Sus scrofa PRIM2, DNA primase large subunit

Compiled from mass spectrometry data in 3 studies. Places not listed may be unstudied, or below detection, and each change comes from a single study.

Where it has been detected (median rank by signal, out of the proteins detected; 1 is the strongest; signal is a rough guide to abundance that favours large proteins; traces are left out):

* anterior pituitary cells  no. 2500 of 6400 (1 study)
* pancreas  no. 3600 of 6000 (1 study)
* pancreatic ductal organoids  no. 4300 of 8300 (1 study)